tpa-1 (Protein kinase C-like 1), Caenorhabditis elegans [P34722]

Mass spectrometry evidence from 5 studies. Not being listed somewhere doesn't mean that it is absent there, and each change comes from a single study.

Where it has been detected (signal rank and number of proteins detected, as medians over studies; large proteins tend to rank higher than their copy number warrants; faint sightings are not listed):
  young adult; no. 3300 of 5400 (1 study)
  whole animal; no. 3500 of 5500 (2 studies, 3000 to 4000)

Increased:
  tif-1A RNAi vs control RNAi at adult day 12 — whole adult Caenorhabditis elegans worms fed E. coli HT115 — 1.8× (n=5)

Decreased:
  added Sip1 vs no added chaperone — soluble fraction of lysate from non-synchronized hsp-17 deletion Caenorhabditis elegans heated at 37 °C — 1.6× (n=4)
  added Sip1 vs no added chaperone — insoluble fraction of lysate from non-synchronized hsp-17 deletion Caenorhabditis elegans heated at 37 °C — 1.7× (n=4)
  cisplatin (300 ug/ml, 6 h) vs untreated — 1-day-old adult Caenorhabditis elegans wild-type worms — 1.5× (n=4)